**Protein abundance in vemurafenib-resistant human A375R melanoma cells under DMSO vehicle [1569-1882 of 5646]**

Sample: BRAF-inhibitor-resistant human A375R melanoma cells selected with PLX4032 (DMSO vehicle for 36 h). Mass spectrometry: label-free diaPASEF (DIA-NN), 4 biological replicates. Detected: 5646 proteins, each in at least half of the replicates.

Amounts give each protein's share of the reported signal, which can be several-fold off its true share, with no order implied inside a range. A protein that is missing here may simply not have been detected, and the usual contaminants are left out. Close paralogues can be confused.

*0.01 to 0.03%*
ACAA1 (3-ketoacyl-CoA thiolase, peroxisomal); ACTA1 (Actin alpha 1, skeletal muscle); ADPRS (ADP-ribosylhydrolase ARH3); AK4 (Adenylate kinase 4, mitochondrial); ALDH7A1 (Alpha-aminoadipic semialdehyde dehydrogenase); AP2M1 (AP-2 complex subunit mu); APEH (Acylamino-acid-releasing enzyme); ASPH (Aspartyl/asparaginyl beta-hydroxylase); ATP6V1C1 (V-type proton ATPase subunit C 1); ATP6V1E1 (V-type proton ATPase subunit E 1); ATP6V1G1 (V-type proton ATPase subunit G 1); ATXN10 (Ataxin-10); BAG2 (BAG family molecular chaperone regulator 2); BLVRA (Biliverdin reductase A); BZW2 (eIF5-mimic protein 1).
CDC123 (Translation initiation factor eIF2 assembly protein); CDK7 (Cyclin-dependent kinase 7); CELF1 (CUGBP Elav-like family member 1); CHP1 (Calcineurin B homologous protein 1); CIP2A (Protein CIP2A); CKS1B (Cyclin-dependent kinases regulatory subunit 1); CLPP (ATP-dependent Clp protease proteolytic subunit, mitochondrial); CLUH (Clustered mitochondria protein homolog); COPS2 (COP9 signalosome complex subunit 2); COPS8 (COP9 signalosome complex subunit 8); COX20 (Cytochrome c oxidase assembly protein COX20, mitochondrial); CPSF7 (Cleavage and polyadenylation specificity factor subunit 7); CRNKL1 (Crooked neck-like protein 1); CRTAP (Cartilage-associated protein); CRYZ (Quinone oxidoreductase).
CSNK2A2 (Casein kinase II subunit alpha'); CTSA (Lysosomal protective protein); CTSB (Cathepsin B); CUL3 (Cullin-3); DCTN1 (Dynactin subunit 1); DDX56 (Probable ATP-dependent RNA helicase DDX56); DERL1 (Derlin-1); DNAJC8 (DnaJ homolog subfamily C member 8); DNTTIP2 (Deoxynucleotidyltransferase terminal-interacting protein 2); DYNC1LI1 (Cytoplasmic dynein 1 light intermediate chain 1); ECI1 (Enoyl-CoA delta isomerase 1, mitochondrial); ECPAS (Proteasome adapter and scaffold protein ECM29); EDC4 (Enhancer of mRNA-decapping protein 4); EIF4G2 (Eukaryotic translation initiation factor 4 gamma 2); ELAC2 (Zinc phosphodiesterase ELAC protein 2).
ELMOD2 (ELMO domain-containing protein 2); EMG1 (Ribosomal RNA small subunit methyltransferase NEP1); ENO2 (Gamma-enolase); EPHA2 (Ephrin type-A receptor 2); EXOSC4 (Exosome complex component RRP41); FAM50A (Protein FAM50A); FHOD1 (FH1/FH2 domain-containing protein 1); FLOT1 (Flotillin-1); FRG1 (Protein FRG1); GAK (Cyclin-G-associated kinase); GCSH (Glycine cleavage system H protein, mitochondrial); GDA (Guanine deaminase); GNA13 (Guanine nucleotide-binding protein subunit alpha-13); GNE (Bifunctional UDP-N-acetylglucosamine 2-epimerase/N-acetylmannosamine kinase); GSS (Glutathione synthetase).
HADH (Hydroxyacyl-coenzyme A dehydrogenase, mitochondrial); HIRIP3 (HIRA-interacting protein 3); HP1BP3 (Heterochromatin protein 1-binding protein 3); IDE (Insulin-degrading enzyme); ISG20 (Interferon-stimulated gene 20 kDa protein); JMJD6 (Bifunctional arginine demethylase and lysyl-hydroxylase JMJD6); KRR1 (KRR1 small subunit processome component homolog); LIG3 (DNA ligase 3); LSM3 (U6 snRNA-associated Sm-like protein LSm3); M0QYT0 (RRM domain-containing protein); ME2 (NAD-dependent malic enzyme, mitochondrial); MESD (LRP chaperone MESD); MKKS (Alternative protein MKKS); MPG (DNA-3-methyladenine glycosylase); MPHOSPH8 (M-phase phosphoprotein 8).
MRPL16 (Large ribosomal subunit protein uL16m); MRPL19 (Large ribosomal subunit protein bL19m); MRPL47 (Large ribosomal subunit protein uL29m); MRPL58 (Large ribosomal subunit protein mL62); MTA3 (Metastasis-associated protein MTA3); NADK2 (NAD kinase 2, mitochondrial); NCLN (BOS complex subunit NCLN); NDUFB5 (NADH dehydrogenase [ubiquinone] 1 beta subcomplex subunit 5, mitochondrial); NDUFS5 (NADH dehydrogenase [ubiquinone] iron-sulfur protein 5); NDUFS7 (NADH dehydrogenase [ubiquinone] iron-sulfur protein 7, mitochondrial); NELFE (Negative elongation factor E); NIP7 (60S ribosome subunit biogenesis protein NIP7 homolog); NKRF (NF-kappa-B-repressing factor); NUBP2 (Cytosolic Fe-S cluster assembly factor NUBP2); NUDCD2 (NudC domain-containing protein 2).
NUP133 (Nuclear pore complex protein Nup133); NUP214 (Nuclear pore complex protein Nup214); NUP50 (Nuclear pore complex protein Nup50); NUP54 (Nucleoporin p54); NUP88 (Nuclear pore complex protein Nup88); NXF1 (Nuclear RNA export factor 1); P4HA2 (Prolyl 4-hydroxylase subunit alpha-2); PAIP1 (Polyadenylate-binding protein-interacting protein 1); PBDC1 (Protein PBDC1); PGM1 (Phosphoglucomutase-1); PICALM (Phosphatidylinositol-binding clathrin assembly protein); PITPNB (Phosphatidylinositol transfer protein beta isoform); PLOD2 (Procollagen-lysine,2-oxoglutarate 5-dioxygenase 2); PNO1 (RNA-binding protein PNO1); POLDIP2 (Polymerase delta-interacting protein 2).
POLR2B (DNA-directed RNA polymerase II subunit RPB2); POLR2E (DNA-directed RNA polymerases I, II, and III subunit RPABC1); POM121C (Nuclear envelope pore membrane protein POM 121C); PPAT (Amidophosphoribosyltransferase); PPIE (Peptidyl-prolyl cis-trans isomerase E); PPP1R14B (Protein phosphatase 1 regulatory subunit 14B); PSMD5 (26S proteasome non-ATPase regulatory subunit 5); PUM3 (Pumilio homolog 3); PURA (Transcriptional activator protein Pur-alpha); RAB18 (Ras-related protein Rab-18); RANBP2 (E3 SUMO-protein ligase RanBP2); RBM12B (RNA-binding protein 12B); RBM15 (RNA-binding protein 15); ROCK2 (Rho-associated protein kinase 2); RPL7L1 (Ribosomal protein uL30-like).
RRM1 (Ribonucleoside-diphosphate reductase large subunit); RRP1 (Ribosomal RNA processing protein 1 homolog A); RTN3 (Reticulon-3); SBDS (Ribosome maturation protein SBDS); SDCBP (Syntenin-1); SEC24C (Protein transport protein Sec24C); SHKBP1 (SH3KBP1-binding protein 1); SLC25A13 (Electrogenic aspartate/glutamate antiporter SLC25A13, mitochondrial); SLC25A19 (Mitochondrial thiamine pyrophosphate carrier); SLC29A1 (Equilibrative nucleoside transporter 1); SMARCC2 (SWI/SNF complex subunit SMARCC2); SMC3 (Structural maintenance of chromosomes protein 3); SNX5 (Sorting nexin-5); SRRM2 (Serine/arginine repetitive matrix protein 2); STK10 (Serine/threonine-protein kinase 10).
STT3B (Dolichyl-diphosphooligosaccharide--protein glycosyltransferase subunit STT3B); TATDN1 (Deoxyribonuclease TATDN1); TBCE (Tubulin-specific chaperone E); TBL1XR1 (F-box-like/WD repeat-containing protein TBL1XR1); TCERG1 (Transcription elongation regulator 1); THOC3 (THO complex subunit 3); THOP1 (Thimet oligopeptidase); TICAM2/TMED7 (TIR domain-containing adapter molecule 2); TMED9 (Transmembrane emp24 domain-containing protein 9); TMX4 (Thioredoxin-related transmembrane protein 4); TPP2 (Tripeptidyl-peptidase 2); TRAPPC1 (Trafficking protein particle complex subunit 1); TRIM47 (E3 ubiquitin-protein ligase TRIM47); TRIP12 (E3 ubiquitin-protein ligase TRIP12); TRMT1 (tRNA (guanine(26)-N(2))-dimethyltransferase).
TSNAX (Translin-associated protein X); TTLL12 (Tubulin--tyrosine ligase-like protein 12); UGGT1 (UDP-glucose:glycoprotein glucosyltransferase 1); VAPB (Vesicle-associated membrane protein-associated protein B/C); VAV2 (Guanine nucleotide exchange factor VAV2); VPS13C (Intermembrane lipid transfer protein VPS13C); VPS45 (Vacuolar protein sorting-associated protein 45); WDR12 (Ribosome biogenesis protein WDR12); WDR75 (WD repeat-containing protein 75); WDR77 (Methylosome protein WDR77); YIPF3 (Protein YIPF3); ZFR (Zinc finger RNA-binding protein); ZPR1 (Zinc finger protein ZPR1); ZRANB2 (Zinc finger Ran-binding domain-containing protein 2).

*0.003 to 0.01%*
AASDHPPT (L-aminoadipate-semialdehyde dehydrogenase-phosphopantetheinyl transferase); ABHD10 (Palmitoyl-protein thioesterase ABHD10, mitochondrial); ACAD9 (Complex I assembly factor ACAD9, mitochondrial); ACADM (Medium-chain specific acyl-CoA dehydrogenase, mitochondrial); ACBD3 (Golgi resident protein GCP60); ADI1 (Acireductone dioxygenase); AFG2A (ATPase family gene 2 protein homolog A); AGK (Acylglycerol kinase, mitochondrial); AK6 (Adenylate kinase isoenzyme 6); ALDH16A1 (Aldehyde dehydrogenase family 16 member A1); ANKRD17 (Ankyrin repeat domain-containing protein 17); APPL1 (DCC-interacting protein 13-alpha); ARFGAP1 (ADP-ribosylation factor GTPase-activating protein 1); ARFIP2 (Arfaptin-2); ATP2B4 (Plasma membrane calcium-transporting ATPase 4); ATXN2 (Ataxin 2); AVL9 (Late secretory pathway protein AVL9 homolog); BAZ1B (Tyrosine-protein kinase BAZ1B); BPNT2 (Golgi-resident adenosine 3',5'-bisphosphate 3'-phosphatase); BRI3BP (BRI3-binding protein).
C5orf24 (UPF0461 protein C5orf24); CAVIN3 (Caveolae-associated protein 3); CDC73 (Parafibromin); CDK11B (Cyclin-dependent kinase 11B); CERS2 (Ceramide synthase 2); CHMP3 (Charged multivesicular body protein 3); CMAS (N-acylneuraminate cytidylyltransferase); CNPY4 (Protein canopy homolog 4); COL4A2 (Collagen alpha-2(IV) chain); CSNK1A1 (Casein kinase I isoform alpha); CTBP2 (C-terminal-binding protein 2); CYC1 (Cytochrome c1, heme protein, mitochondrial); DERPC (Decreased expression in renal and prostate cancer protein); DPM3 (Dolichol-phosphate mannosyltransferase subunit 3); DPYSL3 (Dihydropyrimidinase-related protein 3); DRG2 (Developmentally-regulated GTP-binding protein 2); EDF1 (Endothelial differentiation-related factor 1); EIF2B4 (Translation initiation factor eIF2B subunit delta); EIF2B5 (Translation initiation factor eIF2B subunit epsilon); ELP3 (Elongator complex protein 3).
EPS8 (Epidermal growth factor receptor kinase substrate 8); ERLIN1 (Erlin-1); ESF1 (ESF1 homolog); EXOC4 (Exocyst complex component 4); EXOSC10 (Exosome complex component 10); EXOSC2 (Exosome complex component RRP4); EXOSC8 (Exosome complex component RRP43); FN3KRP (Ketosamine-3-kinase); GCLM (Glutamate--cysteine ligase regulatory subunit); GGH (Gamma-glutamyl hydrolase); GHITM (Growth hormone-inducible transmembrane protein); GNS (N-acetylglucosamine-6-sulfatase); GPAT3 (Glycerol-3-phosphate acyltransferase 3); GRB2 (Growth factor receptor-bound protein 2); GTSF1 (Gametocyte-specific factor 1); GYS1 (Glycogen [starch] synthase, muscle); HDHD5 (Haloacid dehalogenase-like hydrolase domain-containing 5); HMGN4 (High mobility group nucleosome-binding domain-containing protein 4); HNRNPLL (Heterogeneous nuclear ribonucleoprotein L-like); HSDL2 (Hydroxysteroid dehydrogenase-like protein 2).
HSPE1-MOB4 (10 kDa heat shock protein, mitochondrial); IKBKG (NF-kappa-B essential modulator); ILK (Scaffold protein ILK); IMPA1 (Inositol monophosphatase 1); ITGA3 (Integrin alpha-3); KIF2A (Kinesin-like protein KIF2A); KRAS (GTPase KRas); LAMTOR3 (Ragulator complex protein LAMTOR3); LARP4B (La-related protein 4B); LRATD2 (Protein LRATD2); LRRFIP1 (Leucine-rich repeat flightless-interacting protein 1); LSM8 (U6 snRNA-associated Sm-like protein LSm8); LZTFL1 (Leucine zipper transcription factor-like protein 1); MACROH2A2 (Core histone macro-H2A.2); MAD1L1 (Mitotic spindle assembly checkpoint protein MAD1); MAD2L1 (Mitotic spindle assembly checkpoint protein MAD2A); MRM3 (rRNA methyltransferase 3, mitochondrial); MRPL37 (Large ribosomal subunit protein mL37); MRPL45 (Large ribosomal subunit protein mL45); NCKAP1 (Nck-associated protein 1).
NCOA5 (Nuclear receptor coactivator 5); NDUFAF2 (NADH dehydrogenase [ubiquinone] 1 alpha subcomplex assembly factor 2); NOL8 (Nucleolar protein 8); NSA2 (Ribosome biogenesis protein NSA2 homolog); NTPCR (Cancer-related nucleoside-triphosphatase); NUCB1 (Nucleobindin-1); NUDT1 (Oxidized purine nucleoside triphosphate hydrolase); NUP205 (Nuclear pore complex protein Nup205); OGA (Protein O-GlcNAcase); OPA1 (Dynamin-like GTPase OPA1, mitochondrial); PC (Pyruvate carboxylase, mitochondrial); PEX19 (Peroxisomal biogenesis factor 19); PGRMC1 (Membrane-associated progesterone receptor component 1); PLCG1 (1-phosphatidylinositol 4,5-bisphosphate phosphodiesterase gamma-1); PLS1 (Plastin-1); PPP4C (Serine/threonine-protein phosphatase 4 catalytic subunit); PRKACA (cAMP-dependent protein kinase catalytic subunit alpha); PRKAG1 (5'-AMP-activated protein kinase subunit gamma-1); PROCR (Endothelial protein C receptor); PSME3IP1 (PSME3-interacting protein).
PSMG2 (Proteasome assembly chaperone 2); PYGL (Glycogen phosphorylase, liver form); PYM1 (Partner of Y14 and mago); QDPR (Dihydropteridine reductase); RAB34 (Ras-related protein Rab-34); RAB35 (Ras-related protein Rab-35); RABGGTA (Geranylgeranyl transferase type-2 subunit alpha); RANBP6 (Ran-binding protein 6); RBM17 (Splicing factor 45); RBM22 (Pre-mRNA-splicing factor RBM22); RBM28 (RNA-binding protein 28); RBM4 (RNA-binding protein 4); RCL1 (RNA 3'-terminal phosphate cyclase-like protein); RFC3 (Replication factor C subunit 3); RRP1B (Ribosomal RNA processing protein 1 homolog B); SAAL1 (Protein SAAL1); SCARB2 (Lysosome membrane protein 2); SEC13 (Protein SEC13 homolog); SEC31A (Protein transport protein Sec31A); SFXN3 (Sideroflexin-3).
SMIM20 (Small integral membrane protein 20); SMN1 (Survival motor neuron protein); SNX3 (Sorting nexin-3); SON (Protein SON); SRP19 (Signal recognition particle 19 kDa protein); SUPT7L (STAGA complex 65 subunit gamma); TBL2 (Transducin beta-like protein 2); TFIP11 (Tuftelin-interacting protein 11); TNPO3 (Transportin-3); TRA2A (Transformer-2 protein homolog alpha); TRMT6 (tRNA (adenine(58)-N(1))-methyltransferase non-catalytic subunit TRM6); TXLNA (Alpha-taxilin); UBE2E2 (Ubiquitin-conjugating enzyme E2 E2); UBE2Q1 (Ubiquitin-conjugating enzyme E2 Q1); UBE3A (Ubiquitin-protein ligase E3A); UBFD1 (Ubiquitin domain-containing protein UBFD1); UQCRH (Cytochrome b-c1 complex subunit 6, mitochondrial); USP11 (Ubiquitin carboxyl-terminal hydrolase 11); USP39 (Ubiquitin carboxyl-terminal hydrolase 39); UTP6 (U3 small nucleolar RNA-associated protein 6 homolog).
VPS11 (Vacuolar protein sorting-associated protein 11 homolog); WDHD1 (WD repeat and HMG-box DNA-binding protein 1); WDR5 (WD repeat-containing protein 5); WDR82 (WD repeat-containing protein 82); XPNPEP1 (Xaa-Pro aminopeptidase 1); YRDC (Threonylcarbamoyl-AMP synthase); YY1 (Transcriptional repressor protein YY1); ZC3HAV1 (Zinc finger CCCH-type antiviral protein 1); ZNF326 (DBIRD complex subunit ZNF326); ZYX (Zyxin).